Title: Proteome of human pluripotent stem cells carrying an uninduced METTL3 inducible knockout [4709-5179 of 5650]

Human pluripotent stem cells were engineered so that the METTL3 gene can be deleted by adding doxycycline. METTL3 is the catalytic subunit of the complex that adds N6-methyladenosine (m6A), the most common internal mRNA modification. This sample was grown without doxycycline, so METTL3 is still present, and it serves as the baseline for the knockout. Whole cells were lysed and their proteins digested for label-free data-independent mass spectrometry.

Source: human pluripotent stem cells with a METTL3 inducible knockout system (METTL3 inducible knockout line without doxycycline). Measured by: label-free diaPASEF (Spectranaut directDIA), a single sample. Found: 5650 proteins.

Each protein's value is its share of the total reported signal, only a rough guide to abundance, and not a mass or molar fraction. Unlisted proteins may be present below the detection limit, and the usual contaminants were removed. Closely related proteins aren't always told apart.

Rank	Gene	Protein	Share (ppm)
4709	UPP1	Uridine phosphorylase 1	16
4710	PAN3	PAN2-PAN3 deadenylation complex subunit PAN3	16
4711	FNDC3B	Fibronectin type III domain-containing protein 3B	15
4712	GSTT1	Glutathione S-transferase theta-1	15
4713	ORC1	Origin recognition complex subunit 1	15
4714	MOSPD2	Motile sperm domain-containing protein 2	15
4715	ZNF649	Zinc finger protein 649	15
4716	CHMP7	Charged multivesicular body protein 7	15
4717	SLC38A7	Sodium-coupled neutral amino acid transporter 7	15
4718	EEF2K	Eukaryotic elongation factor 2 kinase	15
4719	NR2C2AP	Nuclear receptor 2C2-associated protein	15
4720	ECSIT	Evolutionarily conserved signaling intermediate in Toll pathway, mitochondrial	15
4721	COL6A2	Collagen alpha-2(VI) chain	15
4722	ARHGEF18	Rho guanine nucleotide exchange factor 18	15
4723	PEX3	Peroxisomal biogenesis factor 3	15
4724	RAB20	Ras-related protein Rab-20	15
4725	MIS12	Protein MIS12 homolog	15
4726	CACHD1	VWFA and cache domain-containing protein 1	15
4727	ZBTB24	Zinc finger and BTB domain-containing protein 24	15
4728	FKBP15	FK506-binding protein 15	15
4729	HYCC1	Hyccin	15
4730	MFN1	Mitofusin-1	15
4731	MAGI1	Membrane-associated guanylate kinase, WW and PDZ domain-containing protein 1	15
4732	WDR59	GATOR2 complex protein WDR59	15
4733	TLCD1	TLC domain-containing protein 1	15
4734	GUK1	Guanylate kinase	15
4735	PMS2	Mismatch repair endonuclease PMS2	15
4736	LYN	Tyrosine-protein kinase Lyn	15
4737	ZBTB3	Zinc finger and BTB domain-containing protein 3	15
4738	SH3BGRL2	SH3 domain-binding glutamic acid-rich-like protein 2	15
4739	POMP	Proteasome maturation protein	15
4740	SMARCAL1	SWI/SNF-related matrix-associated actin-dependent regulator of chromatin subfamily A-like protein 1	15
4741	RSBN1	Lysine-specific demethylase 9	15
4742	VPS37B	Vacuolar protein sorting-associated protein 37B	15
4743	INO80C	INO80 complex subunit C	15
4744	BANP	Protein BANP	15
4745	MED29	Mediator of RNA polymerase II transcription subunit 29	15
4746	WDR41	WD repeat-containing protein 41	15
4747	GATB	Glutamyl-tRNA(Gln) amidotransferase subunit B, mitochondrial	15
4748	PRKCA	Protein kinase C alpha type	15
4749	STAM2	Signal transducing adapter molecule 2	15
4750	SKA2	Spindle and kinetochore-associated protein 2	15
4751	SLU7	Pre-mRNA-splicing factor SLU7	15
4752	PAXIP1	PAX-interacting protein 1	15
4753	NAPRT	Nicotinate phosphoribosyltransferase	15
4754	ALKBH4	Alpha-ketoglutarate-dependent dioxygenase alkB homolog 4	15
4755	FSD1	Fibronectin type III and SPRY domain-containing protein 1	15
4756	WDR11	WD repeat-containing protein 11	15
4757	RAPGEF6	Rap guanine nucleotide exchange factor 6	15
4758	SLC6A8	Sodium- and chloride-dependent creatine transporter 1	15
4759	MIEF1	Mitochondrial dynamics protein MIEF1	15
4760	PHLDB1	Pleckstrin homology-like domain family B member 1	15
4761	CUX1	Protein CASP	15
4762	CBFB	Core-binding factor subunit beta	15
4763	SDCBP	Syntenin-1	15
4764	LIMD2	LIM domain-containing protein 2	15
4765	DSN1	Kinetochore-associated protein DSN1 homolog	15
4766	GGT7	Glutathione hydrolase 7	15
4767	CRYM	Ketimine reductase mu-crystallin	15
4768	BMPR1A	Bone morphogenetic protein receptor type-1A	15
4769	COG3	Conserved oligomeric Golgi complex subunit 3	15
4770	NUFIP1	FMR1-interacting protein NUFIP1	15
4771	UBN2	Ubinuclein-2	15
4772	HERC2	E3 ubiquitin-protein ligase HERC2	15
4773	HPS3	BLOC-2 complex member HPS3	15
4774	RFX1	MHC class II regulatory factor RFX1	15
4775	FBXO46	F-box only protein 46	15
4776	RBM45	RNA-binding protein 45	15
4777	BICRA	BRD4-interacting chromatin-remodeling complex-associated protein	15
4778	GSTCD	Glutathione S-transferase C-terminal domain-containing protein	15
4779	FUT11	GDP-fucose protein O-fucosyltransferase 4	15
4780	USE1	Vesicle transport protein USE1	15
4781	FLYWCH2	FLYWCH family member 2	15
4782	ABI1	Abl interactor 1	15
4783	SNX33	Sorting nexin-33	14
4784	PPP1R11	E3 ubiquitin-protein ligase PPP1R11	14
4785	RMND5A	E3 ubiquitin-protein transferase RMND5A	14
4786	WASL	Actin nucleation-promoting factor WASL	14
4787	GPD1L	Glycerol-3-phosphate dehydrogenase 1-like protein	14
4788	TEAD1	Transcriptional enhancer factor TEF-1	14
4789	VAV2	Guanine nucleotide exchange factor VAV2	14
4790	REEP4	Receptor expression-enhancing protein 4	14
4791	RUFY3	Protein RUFY3	14
4792	ZBTB9	Zinc finger and BTB domain-containing protein 9	14
4793	CNNM3	Metal transporter CNNM3	14
4794	DAGLB	Diacylglycerol lipase-beta	14
4795	SLC37A4	Glucose-6-phosphate exchanger SLC37A4	14
4796	RABEP1	Rab GTPase-binding effector protein 1	14
4797	GTSE1	G2 and S phase-expressed protein 1	14
4798	DIS3L2	DIS3-like exonuclease 2	14
4799	HASPIN	Serine/threonine-protein kinase haspin	14
4800	MLST8	Target of rapamycin complex subunit LST8	14
4801	MED27	Mediator of RNA polymerase II transcription subunit 27	14
4802	SUMO3	Small ubiquitin-related modifier 3	14
4803	WDR35	WD repeat-containing protein 35	14
4804	DNMT3L	DNA (cytosine-5)-methyltransferase 3-like	14
4805	NANP	N-acylneuraminate-9-phosphatase	14
4806	BSDC1	BSD domain-containing protein 1	14
4807	AFAP1	Actin filament-associated protein 1	14
4808	DCP1B	mRNA-decapping enzyme 1B	14
4809	HOMER1	Homer protein homolog 1	14
4810	NGRN	Neugrin	14
4811	XRCC4	DNA repair protein XRCC4	14
4812	POLI	DNA polymerase iota	14
4813	POGLUT3	Protein O-glucosyltransferase 3	14
4814	ELL	RNA polymerase II elongation factor ELL	14
4815	RPP40	Ribonuclease P protein subunit p40	14
4816	TMEM161A	Transmembrane protein 161A	14
4817	ECE1	Endothelin-converting enzyme 1	14
4818	VPS41	Vacuolar protein sorting-associated protein 41 homolog	14
4819	POLE2	DNA polymerase epsilon subunit 2	14
4820	WRN	Bifunctional 3'-5' exonuclease/ATP-dependent helicase WRN	14
4821	SHOC2	Leucine-rich repeat protein SHOC-2	14
4822	ZBED1	E3 SUMO-protein ligase ZBED1	14
4823	VEZT	Vezatin	14
4824	SLC35B1	Solute carrier family 35 member B1	14
4825	SNAP47	Synaptosomal-associated protein 47	14
4826	TENT4B	Terminal nucleotidyltransferase 4B	14
4827	PANK2	Pantothenate kinase 2, mitochondrial	14
4828	XDH	Xanthine dehydrogenase/oxidase	14
4829	ARAF	Serine/threonine-protein kinase A-Raf	14
4830	HOOK3	Protein Hook homolog 3	14
4831	AVEN	Cell death regulator Aven	14
4832	PHF8	Histone lysine demethylase PHF8	14
4833	DNAJB4	DnaJ homolog subfamily B member 4	14
4834	SLC25A29	Mitochondrial basic amino acids transporter	14
4835	RASAL2	Ras GTPase-activating protein nGAP	14
4836	USP42	Ubiquitin carboxyl-terminal hydrolase 42	14
4837	UBE3D	E3 ubiquitin-protein ligase E3D	14
4838	NSMCE2	E3 SUMO-protein ligase NSE2	14
4839	MTF2	Metal-response element-binding transcription factor 2	14
4840	HAUS4	HAUS augmin-like complex subunit 4	14
4841	SSNA1	Microtubule nucleation factor SSNA1	14
4842	COX11	Cytochrome c oxidase assembly protein COX11, mitochondrial	14
4843	TUSC3	Dolichyl-diphosphooligosaccharide--protein glycosyltransferase subunit TUSC3	14
4844	RAB2B	Ras-related protein Rab-2B	14
4845	ARL14EP	ARL14 effector protein	14
4846	SRGAP2	SLIT-ROBO Rho GTPase-activating protein 2	14
4847	NHERF2	Na(+)/H(+) exchange regulatory cofactor NHE-RF2	14
4848	FAM241B	Protein FAM241B	14
4849	PDSS2	All trans-polyprenyl-diphosphate synthase PDSS2	14
4850	RNF146	E3 ubiquitin-protein ligase RNF146	14
4851	FAIM	Fas apoptotic inhibitory molecule 1	13
4852	TRUB2	Pseudouridylate synthase TRUB2, mitochondrial	13
4853	TAF6L	TAF6-like RNA polymerase II p300/CBP-associated factor-associated factor 65 kDa subunit 6L	13
4854	ZFYVE1	Zinc finger FYVE domain-containing protein 1	13
4855	USP16	Ubiquitin carboxyl-terminal hydrolase 16	13
4856	PRR12	Proline-rich protein 12	13
4857	CDC20	Cell division cycle protein 20 homolog	13
4858	SPATS2	Spermatogenesis-associated serine-rich protein 2	13
4859	LRRC20	Leucine-rich repeat-containing protein 20	13
4860	HEMK2	Methyltransferase HEMK2	13
4861	RGPD5	RANBP2-like and GRIP domain-containing protein 5/6	13
4862	DPH3	Diphthamide biosynthesis protein 3	13
4863	TMF1	TATA element modulatory factor	13
4864	PPTC7	Protein phosphatase PTC7 homolog	13
4865	NUP42	Nucleoporin NUP42	13
4866	TADA3	Transcriptional adapter 3	13
4867	ZNF195	Zinc finger protein 195	13
4868	IGF1R	Insulin-like growth factor 1 receptor	13
4869	KIAA0930	Uncharacterized protein KIAA0930	13
4870	FAM234A	Protein FAM234A	13
4871	USP22	Ubiquitin carboxyl-terminal hydrolase 22	13
4872	DUSP11	RNA/RNP complex-1-interacting phosphatase	13
4873	CASKIN2	Caskin-2	13
4874	RALGAPB	Ral GTPase-activating protein subunit beta	13
4875	TRIM32	E3 ubiquitin-protein ligase TRIM32	13
4876	RAP1GAP2	Rap1 GTPase-activating protein 2	13
4877	ZNF280C	Zinc finger protein 280C	13
4878	CHMP6	Charged multivesicular body protein 6	13
4879	SNUPN	Snurportin-1	13
4880	FGFR1	Fibroblast growth factor receptor 1	13
4881	TSC1	Hamartin	13
4882	PHKA2	Phosphorylase b kinase regulatory subunit alpha, liver isoform	13
4883	RMI1	RecQ-mediated genome instability protein 1	13
4884	ZNF609	Zinc finger protein 609	13
4885	TBC1D10B	TBC1 domain family member 10B	13
4886	HELZ	Probable helicase with zinc finger domain	13
4887	CEND1	Cell cycle exit and neuronal differentiation protein 1	13
4888	KDELR2	ER lumen protein-retaining receptor 2	13
4889	EPN2	Epsin-2	13
4890	LIAS	Lipoyl synthase, mitochondrial	13
4891	KIF14	Kinesin-like protein KIF14	13
4892	SNCG	Gamma-synuclein	13
4893	PTPRK	Receptor-type tyrosine-protein phosphatase kappa	13
4894	KIF20B	Kinesin-like protein KIF20B	13
4895	ING1	Inhibitor of growth protein 1	13
4896	COQ6	Ubiquinone biosynthesis monooxygenase COQ6, mitochondrial	13
4897	EP400	E1A-binding protein p400	13
4898	MASTL	Serine/threonine-protein kinase greatwall	13
4899	KATNB1	Katanin p80 WD40 repeat-containing subunit B1	13
4900	SLC30A6	Zinc transporter 6	13
4901	LCMT2	tRNA wybutosine-synthesizing protein 4	13
4902	MUL1	Mitochondrial ubiquitin ligase activator of NFKB 1	13
4903	RNF170	E3 ubiquitin-protein ligase RNF170	13
4904	ZNF90	Zinc finger protein 90	13
4905	EML1	Echinoderm microtubule-associated protein-like 1	13
4906	ABAT	4-aminobutyrate aminotransferase, mitochondrial	13
4907	LRRN1	Leucine-rich repeat neuronal protein 1	13
4908	TSC2	Tuberin	13
4909	CABIN1	Calcineurin-binding protein cabin-1	13
4910	CACTIN	Splicing factor Cactin	13
4911	PBX1	Pre-B-cell leukemia transcription factor 1	13
4912	WRNIP1	ATPase WRNIP1	13
4913	NAT1	Arylamine N-acetyltransferase 1	13
4914	SNX8	Sorting nexin-8	13
4915	DHX40	Probable ATP-dependent RNA helicase DHX40	13
4916	MALSU1	Mitochondrial assembly of ribosomal large subunit protein 1	13
4917	B4GAT1	Beta-1,4-glucuronyltransferase 1	13
4918	RAB3A	Ras-related protein Rab-3A	13
4919	HMGXB4	HMG domain-containing protein 4	13
4920	GTF2H4	General transcription factor IIH subunit 4	13
4921	ARHGAP19	Rho GTPase-activating protein 19	13
4922	ATAD2B	ATPase family AAA domain-containing protein 2B	13
4923	C2orf69	Mitochondrial protein C2orf69	13
4924	NUDT2	Bis(5'-nucleosyl)-tetraphosphatase [asymmetrical]	13
4925	EDEM3	ER degradation-enhancing alpha-mannosidase-like protein 3	13
4926	VPS13C	Intermembrane lipid transfer protein VPS13C	13
4927	ING2	Inhibitor of growth protein 2	13
4928	Q6ZSR9	Uncharacterized protein FLJ45252	13
4929	COMMD3	COMM domain-containing protein 3	13
4930	CACNA2D1	Voltage-dependent calcium channel subunit alpha-2/delta-1	13
4931	NR6A1	Nuclear receptor subfamily 6 group A member 1	13
4932	RETSAT	All-trans-retinol 13,14-reductase	13
4933	RING1	E3 ubiquitin-protein ligase RING1	13
4934	CLDN7	Claudin-7	13
4935	RAB24	Ras-related protein Rab-24	13
4936	APBB2	Amyloid beta precursor protein binding family B member 2	13
4937	SELENOW	Selenoprotein W	13
4938	GPALPP1	GPALPP motifs-containing protein 1	13
4939	FBXO21	F-box only protein 21	13
4940	SMARCD2	SWI/SNF-related matrix-associated actin-dependent regulator of chromatin subfamily D member 2	13
4941	TRAF6	TNF receptor-associated factor 6	13
4942	PDLIM2	PDZ and LIM domain protein 2	13
4943	DYRK1A	Dual specificity tyrosine-phosphorylation-regulated kinase 1A	13
4944	CNOT4	CCR4-NOT transcription complex subunit 4	12
4945	ALKBH7	Alpha-ketoglutarate-dependent dioxygenase alkB homolog 7, mitochondrial	12
4946	INO80	Chromatin-remodeling ATPase INO80	12
4947	DICER1	Endoribonuclease Dicer	12
4948	DSC2	Desmocollin-2	12
4949	PDE1B	Dual specificity calcium/calmodulin-dependent 3',5'-cyclic nucleotide phosphodiesterase 1B	12
4950	RPUSD3	Mitochondrial mRNA pseudouridine synthase RPUSD3	12
4951	ZNF646	Zinc finger protein 646	12
4952	PACS1	Phosphofurin acidic cluster sorting protein 1	12
4953	GAN	Gigaxonin	12
4954	MELK	Maternal embryonic leucine zipper kinase	12
4955	MEX3C	RNA-binding E3 ubiquitin-protein ligase MEX3C	12
4956	IKBKG	NF-kappa-B essential modulator	12
4957	PALLD	Palladin	12
4958	MMADHC	Cobalamin trafficking protein CblD	12
4959	CCNT2	Cyclin-T2	12
4960	MTERF3	Transcription termination factor 3, mitochondrial	12
4961	NAV1	Neuron navigator 1	12
4962	VIL1	Villin-1	12
4963	MYSM1	Deubiquitinase MYSM1	12
4964	RB1	Retinoblastoma-associated protein	12
4965	TP53I3	Quinone oxidoreductase PIG3	12
4966	CEP135	Centrosomal protein of 135 kDa	12
4967	CCNB2	G2/mitotic-specific cyclin-B2	12
4968	ZC3H7A	Zinc finger CCCH domain-containing protein 7A	12
4969	SCFD2	Sec1 family domain-containing protein 2	12
4970	FNDC3A	Fibronectin type-III domain-containing protein 3A	12
4971	METTL21A	Protein N-lysine methyltransferase METTL21A	12
4972	SEPTIN6	Septin-6	12
4973	GTPBP6	Putative GTP-binding protein 6	12
4974	SENP2	Sentrin-specific protease 2	12
4975	FER	Tyrosine-protein kinase Fer	12
4976	DAB2	Disabled homolog 2	12
4977	TAF8	Transcription initiation factor TFIID subunit 8	12
4978	DHRS13	Dehydrogenase/reductase SDR family member 13	12
4979	CHSY1	Chondroitin sulfate synthase 1	12
4980	RAB30	Ras-related protein Rab-30	12
4981	GOLT1B	Vesicle transport protein GOT1B	12
4982	RPS6KA4	Ribosomal protein S6 kinase alpha-4	12
4983	USP25	Ubiquitin carboxyl-terminal hydrolase 25	12
4984	SYNRG	Synergin gamma	12
4985	GREM1	Gremlin-1	12
4986	SURF6	Surfeit locus protein 6	12
4987	KLHL12	Kelch-like protein 12	12
4988	CMBL	Carboxymethylenebutenolidase homolog	12
4989	GALT	Galactose-1-phosphate uridylyltransferase	12
4990	ZBTB21	Zinc finger and BTB domain-containing protein 21	12
4991	MED9	Mediator of RNA polymerase II transcription subunit 9	12
4992	LRSAM1	E3 ubiquitin-protein ligase LRSAM1	12
4993	PFKFB4	6-phosphofructo-2-kinase/fructose-2,6-bisphosphatase 4	12
4994	C2CD5	C2 domain-containing protein 5	12
4995	SALL1	Sal-like protein 1	12
4996	CCDC93	Coiled-coil domain-containing protein 93	12
4997	CDK13	Cyclin-dependent kinase 13	12
4998	EXOC6	Exocyst complex component 6	12
4999	C1orf50	Uncharacterized protein C1orf50	12
5000	FADS3	Fatty acid desaturase 3	12
5001	TIPIN	TIMELESS-interacting protein	12
5002	FAM120B	Constitutive coactivator of peroxisome proliferator-activated receptor gamma	12
5003	N4BP2	NEDD4-binding protein 2	12
5004	NCOR2	Nuclear receptor corepressor 2	12
5005	CBX8	Chromobox protein homolog 8	12
5006	HAUS1	HAUS augmin-like complex subunit 1	12
5007	SLC38A10	Solute carrier family 38 member 10	12
5008	ELOVL1	Very long chain fatty acid elongase 1	12
5009	VPS52	Vacuolar protein sorting-associated protein 52 homolog	12
5010	JAK1	Tyrosine-protein kinase JAK1	12
5011	TMEM201	Transmembrane protein 201	12
5012	CLK2	Dual specificity protein kinase CLK2	12
5013	RNF31	E3 ubiquitin-protein ligase RNF31	12
5014	TRAF4	TNF receptor-associated factor 4	12
5015	SVIL	Supervillin	12
5016	TMEM259	Membralin	12
5017	GMEB1	Glucocorticoid modulatory element-binding protein 1	12
5018	IDO1	Indoleamine 2,3-dioxygenase 1	12
5019	MLYCD	Malonyl-CoA decarboxylase, mitochondrial	12
5020	SHPRH	E3 ubiquitin-protein ligase SHPRH	12
5021	NMRAL1	NmrA-like family domain-containing protein 1	12
5022	KLF16	Krueppel-like factor 16	12
5023	HMCES	Abasic site processing protein HMCES	12
5024	NBEAL2	Neurobeachin-like protein 2	12
5025	ZNF346	Zinc finger protein 346	12
5026	TDRD3	Tudor domain-containing protein 3	12
5027	SULT1A3/SULT1A4	Sulfotransferase 1A3	12
5028	SEPTIN5	Septin-5	12
5029	GLT8D1	Glycosyltransferase 8 domain-containing protein 1	12
5030	CDK16/CDK17	Cyclin-dependent kinase 16	12
5031	NFRKB	Nuclear factor related to kappa-B-binding protein	12
5032	LRRC42	Leucine-rich repeat-containing protein 42	12
5033	AEBP2	Zinc finger protein AEBP2	12
5034	ABLIM1	Actin-binding LIM protein 1	12
5035	SESTD1	SEC14 domain and spectrin repeat-containing protein 1	12
5036	ALCAM	CD166 antigen	12
5037	SLC25A44	Solute carrier family 25 member 44	12
5038	GTF2H3	General transcription factor IIH subunit 3	12
5039	POMK	Protein O-mannose kinase	12
5040	MANBA	Beta-mannosidase	12
5041	CRYZL1	Quinone oxidoreductase-like protein 1	12
5042	ARHGAP5	Rho GTPase-activating protein 5	12
5043	KIF17	Kinesin-like protein KIF17	11
5044	FAM107B	Protein FAM107B	11
5045	BLOC1S4	Biogenesis of lysosome-related organelles complex 1 subunit 4	11
5046	PYGO2	Pygopus homolog 2	11
5047	NTAQ1	Protein N-terminal glutamine amidohydrolase	11
5048	OTUD7B	OTU domain-containing protein 7B	11
5049	METTL3	N(6)-adenosine-methyltransferase catalytic subunit METTL3	11
5050	SAMD1	Sterile alpha motif domain-containing protein 1	11
5051	DND1	Dead end protein homolog 1	11
5052	ABCB6	ATP-binding cassette sub-family B member 6	11
5053	TGFBR1	TGF-beta receptor type-1	11
5054	SAMD4B	Protein Smaug homolog 2	11
5055	MT-ND5	NADH-ubiquinone oxidoreductase chain 5	11
5056	CAP2	Adenylyl cyclase-associated protein 2	11
5057	NFIX	Nuclear factor 1 X-type	11
5058	STYX	Serine/threonine/tyrosine-interacting protein	11
5059	SCAP	Sterol regulatory element-binding protein cleavage-activating protein	11
5060	PHF10	PHD finger protein 10	11
5061	EML3	Echinoderm microtubule-associated protein-like 3	11
5062	RABGAP1	Rab GTPase-activating protein 1	11
5063	MAP4K3	Mitogen-activated protein kinase kinase kinase kinase 3	11
5064	CCNC	Cyclin-C	11
5065	PDPN	Podoplanin	11
5066	ZNF134	Zinc finger protein 134	11
5067	PTGFRN	Prostaglandin F2 receptor negative regulator	11
5068	MAP7D3	MAP7 domain-containing protein 3	11
5069	RPP14	Ribonuclease P protein subunit p14	11
5070	GFER	FAD-linked sulfhydryl oxidase ALR	11
5071	SPPL2B	Signal peptide peptidase-like 2B	11
5072	AGPAT4	1-acyl-sn-glycerol-3-phosphate acyltransferase delta	11
5073	ZNF318	Zinc finger protein 318	11
5074	ZNF770	Zinc finger protein 770	11
5075	NCOA2	Nuclear receptor coactivator 2	11
5076	MTMR3	Phosphatidylinositol-3,5-bisphosphate 3-phosphatase MTMR3	11
5077	FERMT1	Fermitin family homolog 1	11
5078	LONP2	Lon protease homolog 2, peroxisomal	11
5079	HECTD3	E3 ubiquitin-protein ligase HECTD3	11
5080	ZNF93	Zinc finger protein 93	11
5081	SELENOS	Selenoprotein S	11
5082	SRC	Proto-oncogene tyrosine-protein kinase Src	11
5083	VAMP4	Vesicle-associated membrane protein 4	11
5084	SETMAR	Histone-lysine N-methyltransferase SETMAR	11
5085	ARFRP1	ADP-ribosylation factor-related protein 1	11
5086	KLHL25	Kelch-like protein 25	11
5087	CEP131	Centrosomal protein of 131 kDa	11
5088	WDR76	WD repeat-containing protein 76	11
5089	SETD2	Histone-lysine N-methyltransferase SETD2	11
5090	SDC4	Syndecan-4	11
5091	NADK	NAD kinase	11
5092	C1orf226	Uncharacterized protein C1orf226	11
5093	FHOD1	FH1/FH2 domain-containing protein 1	11
5094	RAB4B	Ras-related protein Rab-4B	11
5095	ANKRD10	Ankyrin repeat domain-containing protein 10	11
5096	RILPL1	RILP-like protein 1	11
5097	EPHA1	Ephrin type-A receptor 1	11
5098	FAM76A	Protein FAM76A	11
5099	LRCH4	Leucine-rich repeat and calponin homology domain-containing protein 4	11
5100	IKBKB	Inhibitor of nuclear factor kappa-B kinase subunit beta	11
5101	GCFC2	Intron Large complex component GCFC2	11
5102	PIK3R1	Phosphatidylinositol 3-kinase regulatory subunit alpha	11
5103	PPOX	Protoporphyrinogen oxidase	11
5104	FBXL6	F-box/LRR-repeat protein 6	11
5105	MAEA	E3 ubiquitin-protein transferase MAEA	11
5106	SS18L2	SS18-like protein 2	11
5107	PHKG2	Phosphorylase b kinase gamma catalytic chain, liver/testis isoform	11
5108	UNC13B	Protein unc-13 homolog B	11
5109	CRYBG1	Beta/gamma crystallin domain-containing protein 1	11
5110	EPHA2	Ephrin type-A receptor 2	11
5111	FMNL2	Formin-like protein 2	11
5112	ESS2	Splicing factor ESS-2 homolog	11
5113	ACTR6	Actin-related protein 6	11
5114	DNAJC25	DnaJ homolog subfamily C member 25	11
5115	REST	RE1-silencing transcription factor	11
5116	MKLN1	Muskelin	11
5117	FADD	FAS-associated death domain protein	11
5118	FOCAD	Focadhesin	11
5119	AKAP9	A-kinase anchor protein 9	11
5120	TTYH3	Protein tweety homolog 3	11
5121	VPS37A	Vacuolar protein sorting-associated protein 37A	11
5122	ID1	DNA-binding protein inhibitor ID-1	11
5123	RAB43	Ras-related protein Rab-43	11
5124	TBC1D22A	TBC1 domain family member 22A	11
5125	CHD7	Chromodomain-helicase-DNA-binding protein 7	11
5126	CDCA3	Cell division cycle-associated protein 3	11
5127	ADAM9	Disintegrin and metalloproteinase domain-containing protein 9	11
5128	ITGA5	Integrin alpha-5	11
5129	MBLAC2	Acyl-coenzyme A thioesterase MBLAC2	11
5130	IGSF1	Immunoglobulin superfamily member 1	11
5131	DNM1	Dynamin-1	11
5132	SNCA	Alpha-synuclein	11
5133	PRELID1	PRELI domain-containing protein 1, mitochondrial	11
5134	MAP2	Microtubule-associated protein 2	11
5135	PRKACA	cAMP-dependent protein kinase catalytic subunit alpha	11
5136	ATG9A	Autophagy-related protein 9A	10
5137	MICU2	Calcium uptake protein 2, mitochondrial	10
5138	MND1	Meiotic nuclear division protein 1 homolog	10
5139	RSBN1L	Lysine-specific demethylase RSBN1L	10
5140	WDR7	WD repeat-containing protein 7	10
5141	IFT56	Intraflagellar transport protein 56	10
5142	TRMT11	tRNA (guanine(10)-N(2))-methyltransferase TRMT11	10
5143	RBSN	Rabenosyn-5	10
5144	DOLPP1	Dolichyldiphosphatase 1	10
5145	N4BP3	NEDD4-binding protein 3	10
5146	PIAS3	E3 SUMO-protein ligase PIAS3	10
5147	CLSPN	Claspin	10
5148	KIFAP3	Kinesin-associated protein 3	10
5149	VPS50	Syndetin	10
5150	PARD3	Partitioning defective 3 homolog	10
5151	CDH2	Cadherin-2	10
5152	GIGYF1	GRB10-interacting GYF protein 1	10
5153	ATE1	Arginyl-tRNA--protein transferase 1	10
5154	XPR1	Solute carrier family 53 member 1	10
5155	CAMSAP1	Calmodulin-regulated spectrin-associated protein 1	10
5156	DUSP12	Dual specificity protein phosphatase 12	10
5157	TCF25	Ribosome quality control complex subunit TCF25	10
5158	OLFML3	Olfactomedin-like protein 3	10
5159	TAF5L	TAF5-like RNA polymerase II p300/CBP-associated factor-associated factor 65 kDa subunit 5L	10
5160	WNK3	Serine/threonine-protein kinase WNK3	10
5161	NHSL3	NHS-like protein 3	10
5162	USP13	Ubiquitin carboxyl-terminal hydrolase 13	10
5163	ALAS1	5-aminolevulinate synthase, non-specific, mitochondrial	10
5164	POM121	Nuclear envelope pore membrane protein POM 121	10
5165	KLHDC2	Kelch domain-containing protein 2	10
5166	USP44	Ubiquitin carboxyl-terminal hydrolase 44	10
5167	SLC4A7	Sodium bicarbonate cotransporter 3	10
5168	VRK3	Serine/threonine-protein kinase VRK3	10
5169	COMMD1	COMM domain-containing protein 1	10
5170	LRRC8C	Volume-regulated anion channel subunit LRRC8C	10
5171	ELP4	Elongator complex protein 4	10
5172	PDPK1/PDPK2P	3-phosphoinositide-dependent protein kinase 1	10
5173	HERC5	E3 ISG15--protein ligase HERC5	10
5174	UBE2L6	Ubiquitin/ISG15-conjugating enzyme E2 L6	10
5175	SGF29	SAGA-associated factor 29	10
5176	JUND	Transcription factor JunD	10
5177	KANSL3	KAT8 regulatory NSL complex subunit 3	10
5178	FOXO1	Forkhead box protein O1	10
5179	COG5	Conserved oligomeric Golgi complex subunit 5	10